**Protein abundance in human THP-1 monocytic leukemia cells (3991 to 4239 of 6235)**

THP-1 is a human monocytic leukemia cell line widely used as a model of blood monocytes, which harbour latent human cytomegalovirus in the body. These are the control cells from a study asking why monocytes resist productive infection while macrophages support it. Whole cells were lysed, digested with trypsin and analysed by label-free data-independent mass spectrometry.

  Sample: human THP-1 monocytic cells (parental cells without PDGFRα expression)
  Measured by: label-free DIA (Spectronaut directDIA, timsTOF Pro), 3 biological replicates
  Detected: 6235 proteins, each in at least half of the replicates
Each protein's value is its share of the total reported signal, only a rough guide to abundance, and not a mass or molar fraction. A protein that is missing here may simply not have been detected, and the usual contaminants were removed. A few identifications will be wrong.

rank,gene,description,amount (ppm)
3991,MRPL35,Large ribosomal subunit protein bL35m,31
3992,ORC6,Origin recognition complex subunit 6,31
3993,ATPAF1,ATP synthase mitochondrial F1 complex assembly factor 1,31
3994,COX18,"Cytochrome c oxidase assembly protein COX18, mitochondrial",31
3995,ACP2,Lysosomal acid phosphatase,31
3996,PEX16,Peroxisomal membrane protein PEX16,31
3997,APH1A,Gamma-secretase subunit APH-1A,31
3998,DMAC2,Distal membrane-arm assembly complex protein 2,31
3999,ROMO1,Reactive oxygen species modulator 1,31
4000,DVL2,Segment polarity protein dishevelled homolog DVL-2,31
4001,GEMIN8,Gem-associated protein 8,31
4002,ZFYVE19,Abscission/NoCut checkpoint regulator,31
4003,FNBP4,Formin-binding protein 4,31
4004,SLC20A2,Sodium-dependent phosphate transporter 2,31
4005,CLIP1,CAP-Gly domain-containing linker protein 1,31
4006,BCR,Breakpoint cluster region protein,31
4007,LAMP5,Lysosome-associated membrane glycoprotein 5,31
4008,TTK,Dual specificity protein kinase TTK,31
4009,SLC27A4,Long-chain fatty acid transport protein 4,31
4010,CHCHD2,Coiled-coil-helix-coiled-coil-helix domain-containing protein 2,31
4011,GPR107,Protein GPR107,31
4012,CTNNB1,Catenin beta-1,31
4013,PSD4,PH and SEC7 domain-containing protein 4,31
4014,GNPDA2,Glucosamine-6-phosphate deaminase 2,31
4015,ANO10,Anoctamin-10,31
4016,NME4,"Nucleoside diphosphate kinase, mitochondrial",31
4017,FBXW11,F-box/WD repeat-containing protein 11,31
4018,HECTD3,E3 ubiquitin-protein ligase HECTD3,30
4019,NFRKB,Nuclear factor related to kappa-B-binding protein,30
4020,ERLEC1,Endoplasmic reticulum lectin 1,30
4021,KAT5,Histone acetyltransferase KAT5,30
4022,HAUS6,HAUS augmin-like complex subunit 6,30
4023,ERGIC1,Endoplasmic reticulum-Golgi intermediate compartment protein 1,30
4024,MRPL11,Large ribosomal subunit protein uL11m,30
4025,CNOT11,CCR4-NOT transcription complex subunit 11,30
4026,EDEM1,ER degradation-enhancing alpha-mannosidase-like protein 1,30
4027,MYOF,Myoferlin,30
4028,SPAG7,Sperm-associated antigen 7,30
4029,VPS18,Vacuolar protein sorting-associated protein 18 homolog,30
4030,PFKFB3,"6-phosphofructo-2-kinase/fructose-2,6-bisphosphatase 3",30
4031,TEX30,Testis-expressed protein 30,30
4032,LRWD1,Leucine-rich repeat and WD repeat-containing protein 1,30
4033,NR2C2AP,Nuclear receptor 2C2-associated protein,30
4034,PIKFYVE,1-phosphatidylinositol 3-phosphate 5-kinase,30
4035,NFIC,Nuclear factor 1 C-type,30
4036,UQCR10,Cytochrome b-c1 complex subunit 9,30
4037,BECN1,Beclin-1,30
4038,FUCA1,Tissue alpha-L-fucosidase,30
4039,Mgu,Uroporphyrinogen-III synthase,30
4040,ZC3H7B,Zinc finger CCCH domain-containing protein 7B,30
4041,ASAP1,"Arf-GAP with SH3 domain, ANK repeat and PH domain-containing protein 1",30
4042,RASAL3,RAS protein activator like-3,30
4043,GPAT4,Glycerol-3-phosphate acyltransferase 4,30
4044,NAIP,Baculoviral IAP repeat-containing protein 1,30
4045,BRCA1,Breast cancer type 1 susceptibility protein,30
4046,CCNB2,G2/mitotic-specific cyclin-B2,30
4047,COX6C,Cytochrome c oxidase subunit 6C,30
4048,HELZ2,3'-5' exoribonuclease HELZ2,30
4049,WDR62,WD repeat-containing protein 62,30
4050,QSOX1,Sulfhydryl oxidase 1,30
4051,REEP4,Receptor expression-enhancing protein 4,30
4052,PHF14,PHD finger protein 14,30
4053,MTIF2,"Translation initiation factor IF-2, mitochondrial",30
4054,RREB1,Ras-responsive element-binding protein 1,30
4055,PRPF38A,Pre-mRNA-splicing factor 38A,30
4056,MRPL51,Large ribosomal subunit protein mL51,30
4057,KIF13B,Kinesin-like protein KIF13B,30
4058,POGLUT3,Protein O-glucosyltransferase 3,30
4059,NSMCE2,E3 SUMO-protein ligase NSE2,30
4060,URB2,Unhealthy ribosome biogenesis protein 2 homolog,30
4061,RFX1,MHC class II regulatory factor RFX1,30
4062,ZNRF2,E3 ubiquitin-protein ligase ZNRF2,30
4063,DGUOK,"Deoxyguanosine kinase, mitochondrial",30
4064,YIF1B,Protein YIF1B,30
4065,CA3,Carbonic anhydrase 3,30
4066,SELENOF,Selenoprotein F,30
4067,IFIT2,Interferon-induced protein with tetratricopeptide repeats 2,30
4068,PAPSS2,Bifunctional 3'-phosphoadenosine 5'-phosphosulfate synthase 2,30
4069,MTR,Methionine synthase,30
4070,WDR6,tRNA (34-2'-O)-methyltransferase regulator WDR6,30
4071,JAK1,Tyrosine-protein kinase JAK1,30
4072,PCBD1,Pterin-4-alpha-carbinolamine dehydratase,30
4073,SAMD9L,Sterile alpha motif domain-containing protein 9-like,30
4074,MED16,Mediator of RNA polymerase II transcription subunit 16,29
4075,TXLNG,Gamma-taxilin,29
4076,RASA3,Ras GTPase-activating protein 3,29
4077,CHSY1,Chondroitin sulfate synthase 1,29
4078,TAF12,Transcription initiation factor TFIID subunit 12,29
4079,SLC25A22,Mitochondrial glutamate carrier 1,29
4080,TFAP4,Transcription factor AP-4,29
4081,SETD1A,Histone-lysine N-methyltransferase SETD1A,29
4082,ARFIP2,Arfaptin-2,29
4083,TMEM209,Transmembrane protein 209,29
4084,SLC43A1,Large neutral amino acids transporter small subunit 3,29
4085,TIMM29,Mitochondrial import inner membrane translocase subunit Tim29,29
4086,ANKLE2,Ankyrin repeat and LEM domain-containing protein 2,29
4087,HLA-DRB1,"HLA class II histocompatibility antigen, DRB1 beta chain",29
4088,DHRS4,Dehydrogenase/reductase SDR family member 4,29
4089,FAM91A1,Protein FAM91A1,29
4090,IGF2BP3,Insulin-like growth factor 2 mRNA-binding protein 3,29
4091,CAPN7,Calpain-7,29
4092,DPH5,Diphthine methyl ester synthase,29
4093,TANGO6,Transport and Golgi organization protein 6 homolog,29
4094,MRPL28,Large ribosomal subunit protein bL28m,29
4095,MSH3,DNA mismatch repair protein Msh3,29
4096,MIEF1,Mitochondrial dynamics protein MIEF1,29
4097,QRSL1,"Glutamyl-tRNA(Gln) amidotransferase subunit A, mitochondrial",29
4098,NFATC2IP,NFATC2-interacting protein,29
4099,DAXX,Death domain-associated protein 6,29
4100,MICALL1,MICAL-like protein 1,29
4101,UBQLN4,Ubiquilin-4,29
4102,THEMIS2,Protein THEMIS2,29
4103,RBMXL1,"RNA binding motif protein, X-linked-like-1",29
4104,ISY1,Pre-mRNA-splicing factor ISY1 homolog,29
4105,LRRC8D,Volume-regulated anion channel subunit LRRC8D,29
4106,MPV17,Mitochondrial inner membrane protein Mpv17,29
4107,RCN2,Reticulocalbin-2,29
4108,MRPS33,Small ribosomal subunit protein mS33,29
4109,NRF1,Nuclear respiratory factor 1,29
4110,RYBP,RING1 and YY1-binding protein,29
4111,MTMR1,Phosphatidylinositol-3-phosphate phosphatase MTMR1,29
4112,ATAD2,ATPase family AAA domain-containing protein 2,29
4113,SEMA4A,Semaphorin-4A,29
4114,TAF7,Transcription initiation factor TFIID subunit 7,29
4115,PHKB,Phosphorylase b kinase regulatory subunit beta,29
4116,ARSA,Arylsulfatase A,29
4117,CIZ1,Cip1-interacting zinc finger protein,29
4118,MFF,Mitochondrial fission factor,29
4119,PLA2G15,Lysosomal phospholipase A and acyltransferase,29
4120,STX8,Syntaxin-8,29
4121,EIF4EBP1,Eukaryotic translation initiation factor 4E-binding protein 1,29
4122,FHL1,Four and a half LIM domains protein 1,29
4123,DERPC,Decreased expression in renal and prostate cancer protein,29
4124,ATG4B,Cysteine protease ATG4B,29
4125,FASTKD2,"FAST kinase domain-containing protein 2, mitochondrial",29
4126,NEDD1,Protein NEDD1,29
4127,BNIP1,Vesicle transport protein SEC20,29
4128,PRMT6,Protein arginine N-methyltransferase 6,29
4129,ARHGAP26,Rho GTPase-activating protein 26,29
4130,NHERF2,Na(+)/H(+) exchange regulatory cofactor NHE-RF2,29
4131,L2HGDH,"L-2-hydroxyglutarate dehydrogenase, mitochondrial",28
4132,ITPK1,Inositol-tetrakisphosphate 1-kinase,28
4133,FAM76B,Protein FAM76B,28
4134,MAN1A2,"Mannosyl-oligosaccharide 1,2-alpha-mannosidase IB",28
4135,NUB1,NEDD8 ultimate buster 1,28
4136,ZNF280D,Zinc finger protein 280D,28
4137,RHOF,Rho-related GTP-binding protein RhoF,28
4138,EGFL7,Epidermal growth factor-like protein 7,28
4139,TSC22D4,TSC22 domain family protein 4,28
4140,NCOA7,Nuclear receptor coactivator 7,28
4141,MOB2,MOB kinase activator 2,28
4142,RANBP6,Ran-binding protein 6,28
4143,DNTTIP1,Deoxynucleotidyltransferase terminal-interacting protein 1,28
4144,TRPV2,Transient receptor potential cation channel subfamily V member 2,28
4145,RAB24,Ras-related protein Rab-24,28
4146,TMEM59,Transmembrane protein 59,28
4147,LUZP1,Leucine zipper protein 1,28
4148,ARHGAP27,Rho GTPase-activating protein 27,28
4149,TRIM65,E3 ubiquitin-protein ligase TRIM65,28
4150,TCAF1,TRPM8 channel-associated factor 1,28
4151,SLC12A2,Solute carrier family 12 member 2,28
4152,PTP4A2,Protein tyrosine phosphatase type IVA 2,28
4153,GAS6,Growth arrest-specific protein 6,28
4154,KYAT3,Kynurenine--oxoglutarate transaminase 3,28
4155,TMEM192,Transmembrane protein 192,28
4156,MAFG,Transcription factor MafG,28
4157,ATM,Serine-protein kinase ATM,28
4158,NDRG2,Protein NDRG2,28
4159,NEDD4,E3 ubiquitin-protein ligase NEDD4,28
4160,ATE1,Arginyl-tRNA--protein transferase 1,28
4161,WDR4,tRNA (guanine-N(7)-)-methyltransferase non-catalytic subunit WDR4,28
4162,SMG8,Nonsense-mediated mRNA decay factor SMG8,28
4163,SASS6,Spindle assembly abnormal protein 6 homolog,28
4164,SORL1,Sortilin-related receptor,28
4165,PPP1R12C,Protein phosphatase 1 regulatory subunit 12C,28
4166,NDUFB9,NADH dehydrogenase [ubiquinone] 1 beta subcomplex subunit 9,28
4167,CDC37L1,Hsp90 co-chaperone Cdc37-like 1,28
4168,PFDN1,Prefoldin subunit 1,28
4169,FCF1,rRNA-processing protein FCF1 homolog,28
4170,LIMD1,LIM domain-containing protein 1,28
4171,BMI1,Polycomb complex protein BMI-1,28
4172,COQ7,"NADPH-dependent 3-demethoxyubiquinone 3-hydroxylase, mitochondrial",28
4173,C8orf82,UPF0598 protein C8orf82,28
4174,TRAPPC12,Trafficking protein particle complex subunit 12,28
4175,TPM2,Tropomyosin beta chain,28
4176,REXO4,RNA exonuclease 4,28
4177,TDP2,Tyrosyl-DNA phosphodiesterase 2,28
4178,DENND1A,DENN domain-containing protein 1A,28
4179,MT-ND5,NADH-ubiquinone oxidoreductase chain 5,28
4180,TTC39C,Tetratricopeptide repeat protein 39C,28
4181,CDC34,Ubiquitin-conjugating enzyme E2 R1,28
4182,FDXR,"NADPH:adrenodoxin oxidoreductase, mitochondrial",28
4183,FUT8,"Alpha-(1,6)-fucosyltransferase",28
4184,MRPS12,Small ribosomal subunit protein uS12m,28
4185,CBX8,Chromobox protein homolog 8,28
4186,EIF2D,Eukaryotic translation initiation factor 2D,28
4187,COG8,Conserved oligomeric Golgi complex subunit 8,28
4188,DHX33,ATP-dependent RNA helicase DHX33,28
4189,UBTD2,Ubiquitin domain-containing protein 2,28
4190,TP53I11,Tumor protein p53-inducible protein 11,28
4191,ECSIT,"Evolutionarily conserved signaling intermediate in Toll pathway, mitochondrial",28
4192,RNF14,E3 ubiquitin-protein ligase RNF14,28
4193,MED6,Mediator of RNA polymerase II transcription subunit 6,28
4194,ATG12,Ubiquitin-like protein ATG12,28
4195,SDE2,Splicing regulator SDE2,28
4196,PHKA1,"Phosphorylase b kinase regulatory subunit alpha, skeletal muscle isoform",28
4197,MANEA,"Glycoprotein endo-alpha-1,2-mannosidase",27
4198,LST1,Leukocyte-specific transcript 1 protein,27
4199,HOOK3,Protein Hook homolog 3,27
4200,RACGAP1,Rac GTPase-activating protein 1,27
4201,DCAF11,DDB1- and CUL4-associated factor 11,27
4202,FAM120B,Constitutive coactivator of peroxisome proliferator-activated receptor gamma,27
4203,PNISR,Arginine/serine-rich protein PNISR,27
4204,HYCC1,Hyccin,27
4205,PEA15,Astrocytic phosphoprotein PEA-15,27
4206,ST3GAL4,"CMP-N-acetylneuraminate-beta-galactosamide-alpha-2,3-sialyltransferase 4",27
4207,TXNL4A,Thioredoxin-like protein 4A,27
4208,ELOA,Elongin-A,27
4209,FAHD2A,"Oxaloacetate tautomerase FAHD2A, mitochondrial",27
4210,XPO6,Exportin-6,27
4211,USP16,Ubiquitin carboxyl-terminal hydrolase 16,27
4212,DTD1,D-aminoacyl-tRNA deacylase 1,27
4213,DNAJB6,DnaJ homolog subfamily B member 6,27
4214,UTP11,Probable U3 small nucleolar RNA-associated protein 11,27
4215,TPCN1,Two pore channel protein 1,27
4216,MTHFS,5-formyltetrahydrofolate cyclo-ligase,27
4217,ATP6V1F,V-type proton ATPase subunit F,27
4218,WBP4,WW domain-binding protein 4,27
4219,THEM6,Protein THEM6,27
4220,CC2D1A,Coiled-coil and C2 domain-containing protein 1A,27
4221,GMEB2,Glucocorticoid modulatory element-binding protein 2,27
4222,SNX11,Sorting nexin-11,27
4223,SS18,Protein SSXT,27
4224,GINS3,DNA replication complex GINS protein PSF3,27
4225,TMPPE,Transmembrane protein with metallophosphoesterase domain,27
4226,SHKBP1,SH3KBP1-binding protein 1,27
4227,ARMCX3,Armadillo repeat-containing X-linked protein 3,27
4228,APOL2,Apolipoprotein L2,27
4229,PALD1,Paladin,27
4230,FADD,FAS-associated death domain protein,27
4231,WDR48,WD repeat-containing protein 48,27
4232,TLN2,Talin-2,27
4233,MANBA,Beta-mannosidase,27
4234,WDR44,WD repeat-containing protein 44,27
4235,PTMS,Parathymosin,27
4236,SH3PXD2B,SH3 and PX domain-containing protein 2B,27
4237,MAP7D3,MAP7 domain-containing protein 3,27
4238,MCAT,"Malonyl-CoA-acyl carrier protein transacylase, mitochondrial",27
4239,RAD1,Cell cycle checkpoint protein RAD1,27